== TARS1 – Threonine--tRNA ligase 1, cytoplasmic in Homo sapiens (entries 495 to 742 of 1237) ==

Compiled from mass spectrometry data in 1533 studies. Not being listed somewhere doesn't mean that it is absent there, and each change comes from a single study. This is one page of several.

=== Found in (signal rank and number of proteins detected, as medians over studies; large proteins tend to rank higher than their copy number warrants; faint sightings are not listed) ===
bone marrow reticulocytes | no. 400 of 1700 (1 study)
HGEK-16 gingival keratinocytes (Homo sapiens with Aggregatibacter actinomycetemcomitans) | no. 550 of 3300 (1 study)
C3A cells | no. 560 of 3400 (1 study)
AML cells | no. 750 of 6000 (3 studies, 540 to 1700)
liver spheroids | no. 590 of 3700 (2 studies, 470 to 710)
neural progenitor cells | no. 740 of 5700 (5 studies, 480 to 1100)
LPS141 cells | no. 790 of 6600 (1 study)
lung endothelial cells | no. 900 of 8500 (1 study)
medulloblastoma tumor | no. 890 of 8300 (1 study)
exocrine pancreas parenchyma | no. 480 of 2500 (1 study)
peripheral blood mononuclear cells | no. 750 of 5900 (5 studies, 360 to 1400)
pancreatic cancer cell lines | no. 580 of 3500 (1 study)
LN-229 cells | no. 440 of 2000 (2 studies, 340 to 540)
brain organoids (Homo sapiens with Oropouche virus) | no. 710 of 5200 (1 study)
bone marrow plasma cells | no. 690 of 4900 (2 studies, 400 to 980)
HCC1937 cells | no. 630 of 4100 (1 study)
induced regulatory T cells | no. 580 of 3500 (1 study)
Flp-In T-REx 293 cells | no. 900 of 8300 (1 study)
IGROV1 cells | no. 720 of 5200 (1 study)
Caco-2 cells | no. 670 of 4500 (7 studies, 240 to 1600)
intrahepatic cholangiocarcinoma cell lines | no. 510 of 2700 (1 study)
colon goblet cells | no. 820 of 6800 (1 study)
exocrine pancreas | no. 760 of 5800 (2 studies, 510 to 1000)
Burkitt lymphoma tumor | no. 700 of 4900 (1 study)
SW48 cells | no. 580 of 3400 (1 study)
head and neck squamous cell carcinoma tumor | no. 970 of 9200 (1 study)
SU.86.86 cells | no. 900 of 7900 (1 study)
OVCAR-8 cells | no. 660 of 4100 (2 studies, 610 to 700)
differentiated neurons | no. 580 of 3200 (1 study)
acute myeloid leukemia cells | no. 670 of 4300 (1 study)
valve interstitial cells | no. 890 of 7600 (1 study)
PANC-1 and stellate cell co-culture | no. 480 of 2200 (1 study)
AML blasts | no. 790 of 5800 (2 studies, 590 to 990)
MUTZ-3 cells | no. 670 of 4200 (1 study)
platelets | no. 580 of 3100 (7 studies, 440 to 1300)
glioblastoma | no. 590 of 3200 (7 studies, 210 to 1300)
nasal epithelium ALI culture (Homo sapiens with Severe acute respiratory syndrome coronavirus 2) | no. 690 of 4300 (1 study)
liver endothelial cells | no. 960 of 8400 (1 study)
SNU-387 cells | no. 830 of 6300 (2 studies, 620 to 1100)
ovarian carcinoma | no. 700 of 4400 (1 study)
BeWo b30 cells | no. 670 of 4000 (1 study)
HaCaT cells | no. 510 of 2300 (10 studies, middle half 260 to 580)
peripheral blood leukocytes | no. 670 of 4100 (1 study)
kidney endothelial cells | no. 980 of 8500 (1 study)
iPSC-derived cardiomyocytes | no. 720 of 4600 (8 studies, middle half 470 to 1100)
nasal mucosa | no. 670 of 4000 (1 study)
brainstem organoids | no. 590 of 3000 (1 study)
pluripotent stem cell-derived neurons | no. 680 of 4100 (1 study)
QH cells | no. 640 of 3500 (1 study)
T24 cells | no. 590 of 3000 (3 studies, 230 to 950)
H1688 cells | no. 510 of 2200 (1 study)
HFF cells infected with parasites (Toxoplasma gondii with Homo sapiens) | no. 690 of 4000 (1 study)
cardiac endothelial cells | no. 1000 of 8400 (1 study)
breast tumor | no. 660 of 3700 (8 studies, middle half 540 to 1000)
nasal epithelium ALI culture | no. 720 of 4300 (1 study)
tumor interstitial fluid | no. 520 of 2200 (1 study)
HepAD38 cells | no. 740 of 4400 (1 study)
CHLA-266 cells | no. 580 of 2700 (1 study)
IMR-32 cells | no. 630 of 3200 (1 study)
bone marrow mesenchymal progenitor cells | no. 660 of 3500 (1 study)
HFE cells | no. 460 of 1700 (1 study)
WI-38 cells | no. 560 of 2500 (1 study)
AGS cells | no. 820 of 5300 (3 studies, 410 to 920)
germinal vesicle oocytes | no. 880 of 6000 (1 study)
CD4+ T cells | no. 820 of 5200 (4 studies, 490 to 1900)
prostate tumor orthograft (Homo sapiens with Mus musculus) | no. 620 of 3000 (1 study)
cartilage chondrocytes | no. 630 of 3100 (1 study)
kidney tubulointerstitium | no. 950 of 6800 (1 study)
breast | no. 880 of 5900 (3 studies, 490 to 1600)
MDA-MB-415 cells | no. 730 of 4000 (1 study)
lung tumor | no. 790 of 4700 (5 studies, 380 to 1700)
HD-MB03 cells | no. 760 of 4300 (2 studies, 680 to 840)
2-cell embryo | no. 900 of 6100 (1 study)
skin organoid epidermis | no. 970 of 7100 (1 study)
Huh7 cells (Homo sapiens with MERS coronavirus) | no. 960 of 6900 (1 study)
vertebra | no. 880 of 5700 (1 study)
RCC4 cells | no. 930 of 6300 (1 study)
pelvis | no. 860 of 5400 (1 study)
T-ALL cells | no. 810 of 4800 (2 studies, 300 to 1300)
coronary artery endothelial cells | no. 740 of 3900 (4 studies, 510 to 1200)
microglia | no. 1000 of 7200 (1 study)
lung | no. 820 of 4700 (7 studies, 330 to 1900)
Huh7 xenograft tumor (Homo sapiens with Mus musculus) | no. 790 of 4400 (1 study)
epidermis | no. 540 of 2100 (4 studies, 350 to 1000)
umbilical vein endothelial cells | no. 770 of 4100 (6 studies, 300 to 970)
BJ fibroblasts | no. 600 of 2500 (1 study)
CD34+ bone marrow cells | no. 770 of 4100 (1 study)
gingival epithelial cells | no. 410 of 1100 (1 study)
chronic lymphocytic leukemia cells | no. 750 of 3800 (3 studies, 490 to 1200)
neuroblastoma cells | no. 630 of 2700 (2 studies, 250 to 1000)
epithelial cells | no. 650 of 2900 (1 study)
paraganglioma | no. 720 of 3500 (1 study)
SK-N-SH cells (Homo sapiens with West Nile virus) | no. 690 of 3200 (1 study)
HFF-1 cells | no. 840 of 4700 (4 studies, 510 to 970)
iPSC-derived midbrain progenitor cells | no. 1000 of 6700 (1 study)
astrocytes (Homo sapiens with Human immunodeficiency virus 1 with Severe acute respiratory syndrome coronavirus 2) | no. 910 of 5600 (1 study)
endometrium | no. 770 of 4000 (1 study)
hepatocyte-like cells | no. 710 of 3300 (1 study)
intestinal organoid monolayers (Homo sapiens with microbial community) | no. 980 of 6300 (1 study)
HCC38 cells | no. 380 of 960 (1 study)
HMEC-1 cells | no. 720 of 3300 (1 study)
HSMM-C3 cells | no. 800 of 4100 (1 study)
SK-N-SH cells (Homo sapiens with Japanese encephalitis virus) | no. 700 of 3200 (1 study)
TT cells | no. 1100 of 8100 (1 study)
bone marrow leukemic blasts | no. 580 of 2200 (1 study)
stem cell-derived cardiomyocyte aggregates | no. 790 of 4000 (1 study)
MO3.13 cells | no. 540 of 1800 (4 studies, 230 to 680)
colon | no. 830 of 4300 (8 studies, middle half 700 to 890)
ventricular zone | no. 640 of 2600 (1 study)
mature monocyte-derived dendritic cells (Homo sapiens with human herpesvirus 1) | no. 780 of 3800 (1 study)
liver | no. 860 of 4700 (21 studies, middle half 660 to 1300)
hepatocytes | no. 760 of 3500 (7 studies, 420 to 1100)
hepatic progenitor cells | no. 740 of 3400 (1 study)
transplanted colon organoids | no. 880 of 4700 (1 study)
hepatocyte spheroids | no. 730 of 3200 (3 studies, 550 to 1200)
metastatic tumor | no. 590 of 2100 (1 study)
primary hepatocytes | no. 910 of 4900 (3 studies, 720 to 1000)
naive T cells | no. 960 of 5400 (1 study)
451Lu cells | no. 830 of 4000 (1 study)
monocytes (Homo sapiens with Zika virus) | no. 700 of 2800 (1 study)
OMM2.3 cells | no. 760 of 3300 (1 study)
skin-derived mast cells | no. 850 of 4100 (1 study)
macrophages | no. 800 of 3600 (2 studies, 630 to 980)
midbrain organoids | no. 880 of 4400 (2 studies, 650 to 1100)
esophagus | no. 700 of 2800 (6 studies, 240 to 1700)
HFF-1 cells (Homo sapiens with Monkeypox virus) | no. 740 of 3000 (1 study)
colon mucosa | no. 820 of 3700 (4 studies, 790 to 890)
thymus | no. 750 of 3100 (1 study)
cerebral thrombus | no. 310 of 530 (1 study)
maternal-fetal contact region | no. 470 of 1200 (1 study)
CD4+CCR6+ T cells | no. 960 of 5000 (1 study)
memory T cells | no. 1000 of 5500 (1 study)
HCT-15 cells | no. 1100 of 5900 (2 studies, 390 to 1700)
proximal tubular epithelial cells | no. 1100 of 6400 (1 study)
blood platelets | no. 610 of 1900 (3 studies, 420 to 670)
cardiac organoids | no. 980 of 5000 (2 studies, 840 to 1100)
cortical plate | no. 710 of 2600 (1 study)
neutrophils | no. 770 of 3100 (4 studies, 410 to 1300)
HEK293T cells (Homo sapiens with Human immunodeficiency virus 2) | no. 400 of 820 (1 study)
MKN45 cells | no. 690 of 2400 (1 study)
peripheral blood AML blasts | no. 1000 of 5500 (1 study)
intermediate monocytes | no. 900 of 4100 (1 study)
pelvis bone marrow | no. 1000 of 5500 (1 study)
skull | no. 920 of 4200 (2 studies, 750 to 1100)
skin | no. 830 of 3400 (10 studies, middle half 640 to 1100)
colon organoids | no. 820 of 3300 (3 studies, 270 to 1300)
SK-N-SH cells | no. 820 of 3300 (1 study)
rectal cancer | no. 900 of 4000 (1 study)
telencephalic organoids | no. 1100 of 5900 (1 study)
ileum | no. 840 of 3500 (1 study)
articular chondrocytes | no. 1200 of 7200 (1 study)
prefrontal cortex | no. 1000 of 5100 (2 studies)
blastocyst | no. 1100 of 5800 (1 study)
cortical neurons | no. 670 of 2200 (1 study)
kidney cortex | no. 800 of 3100 (3 studies, 580 to 1200)
pancreatic stroma | no. 660 of 2000 (1 study)
iPSC-derived astrocytes | no. 1200 of 6800 (4 studies, 500 to 2400)
bone marrow | no. 910 of 3800 (2 studies, 710 to 1100)
myocardium | no. 790 of 2800 (1 study)
myotubes | no. 750 of 2500 (3 studies, 490 to 1200)
monocytes | no. 800 of 2900 (4 studies, 630 to 1800)
CD3+ T cells | no. 830 of 3100 (1 study)
skin dermal-epidermal junction | no. 450 of 920 (1 study)
MDA-MB-435 cells | no. 670 of 2000 (1 study)
CD8+ T cells | no. 760 of 2600 (3 studies, 530 to 880)
pancreatic ductal adenocarcinoma xenograft (Homo sapiens with Mus musculus) | no. 790 of 2800 (1 study)
thyroid gland | no. 940 of 4000 (3 studies, 760 to 1000)
oocytes | no. 660 of 1900 (1 study)
Huh-7 Lunet cells | no. 780 of 2700 (1 study)
MCF7-TR cells | no. 540 of 1300 (1 study)
testicular peritubular cells | no. 520 of 1200 (1 study)
vertebra bone marrow | no. 1100 of 5400 (1 study)
H1975 cells | no. 840 of 3000 (1 study)
anterior lens capsule | no. 1100 of 5500 (1 study)
monocyte-derived mature dendritic cells (Homo sapiens with Human alphaherpesvirus 1) | no. 960 of 3900 (1 study)
adipose-derived stem cells | no. 860 of 3100 (1 study)
blood neutrophils | no. 960 of 3800 (9 studies, middle half 640 to 1100)
adipose tissue mast cells | no. 840 of 3000 (1 study)
SU-DIPGXIII cells | no. 800 of 2600 (1 study)
heart left ventricle | no. 1200 of 5500 (3 studies, 820 to 1500)
HSC-6 cells | no. 890 of 3200 (1 study)
perirhinal cortex | no. 1100 of 4900 (1 study)
pancreatic tumor epithelium | no. 890 of 3200 (1 study)
NBL-S cells | no. 990 of 3900 (1 study)
fibroblasts (Homo sapiens with Human betaherpesvirus 5) | no. 1300 of 6900 (1 study)
blood | no. 930 of 3400 (1 study)
monocyte-derived macrophages | no. 1100 of 5000 (8 studies, middle half 760 to 1600)
thoracic aorta | no. 1300 of 6800 (1 study)
HEK293T cells (Homo sapiens with Human immunodeficiency virus 1) | no. 450 of 800 (1 study)
EBC-1 cells | no. 1400 of 7100 (1 study)
embryo | no. 560 of 1200 (1 study)
alveolar type 2 epithelial cells | no. 820 of 2600 (1 study)
adipocytes | no. 990 of 3700 (2 studies, 390 to 1600)
CA1 region of hippocampus | no. 1200 of 5300 (1 study)
colorectal adenoma | no. 1200 of 5200 (2 studies, 1100 to 1300)
nasal secretions | no. 610 of 1400 (1 study)
endometrial organoids | no. 540 of 1100 (1 study)
OV231 cells | no. 1400 of 7200 (1 study)
double-positive cells | no. 1300 of 5800 (1 study)
uterine fluid | no. 820 of 2400 (1 study)
diffuse intrinsic pontine glioma cells | no. 850 of 2600 (1 study)
SNU-475 cells | no. 530 of 1000 (1 study)
mature monocyte-derived dendritic cells | no. 1000 of 3800 (1 study)
white matter | no. 1000 of 3600 (3 studies, 1000 to 1400)
skin tumor | no. 1400 of 6500 (1 study)
urinary bladder | no. 930 of 3100 (2 studies, 620 to 1200)
pancreatic tumor stroma | no. 740 of 1900 (1 study)
oral squamous cell carcinoma tissue | no. 700 of 1700 (1 study)
RT-112 cells | no. 860 of 2600 (2 studies, 310 to 1400)
cultured adipocytes | no. 1300 of 6000 (1 study)
jejunal mucosa | no. 1400 of 6400 (1 study)
B cells | no. 920 of 2900 (3 studies, 900 to 970)
conventional CD4+ T cells | no. 930 of 3000 (1 study)
brainstem | no. 1100 of 4000 (1 study)
regulatory T cells | no. 960 of 3100 (1 study)
HK-2 cells | no. 1200 of 4600 (2 studies, 660 to 1700)
OCI cells | no. 930 of 2900 (1 study)
monocyte-derived mature dendritic cells | no. 1100 of 3900 (1 study)
iPSC-derived midbrain dopaminergic neurons | no. 1400 of 6800 (2 studies, 1100 to 1800)
sperm | no. 1100 of 4000 (7 studies, 410 to 1800)
skin mast cells | no. 960 of 2900 (1 study)
vertebral bone marrow | no. 490 of 760 (1 study)
cerebellum | no. 1100 of 3700 (5 studies, 930 to 1800)
olfactory mucosa | no. 1000 of 3300 (1 study)
naive B cells | no. 760 of 1800 (1 study)
iPSC-derived skeletal muscle cells | no. 610 of 1200 (1 study)
liver microtissues | no. 650 of 1300 (1 study)
bile | no. 810 of 2000 (2 studies, 760 to 860)
honeycomb cyst airway | no. 1100 of 3500 (1 study)
meninges | no. 1000 of 3100 (1 study)
kidney organoids | no. 1100 of 3800 (2 studies)
intestine | no. 920 of 2600 (1 study)
right atrium | no. 1300 of 5200 (2 studies, 1200 to 1500)
tear fluid | no. 940 of 2700 (6 studies, 400 to 1100)
patient-derived glioblastoma cells | no. 1200 of 4100 (1 study)
jejunal enterocytes | no. 1400 of 6200 (1 study)
amniotic fluid cells | no. 960 of 2700 (1 study)
olfactory bulb | no. 1000 of 3000 (2 studies)
distal colon | no. 740 of 1600 (1 study)
stem cell-derived islets | no. 1300 of 4700 (1 study)
circulating osteoprogenitor cells | no. 1000 of 2900 (1 study)
colon submucosa/wall | no. 1000 of 3000 (1 study)
cerebellar white matter | no. 560 of 890 (1 study)
umbilical cord blood | no. 890 of 2200 (1 study)
cerebral cortex | no. 1400 of 5500 (5 studies, 1200 to 1600)
skull bone marrow | no. 1300 of 4300 (1 study)
CuFi-5 cells | no. 1200 of 3700 (1 study)
gingival crevicular fluid (Homo sapiens with microbial community) | no. 950 of 2500 (1 study)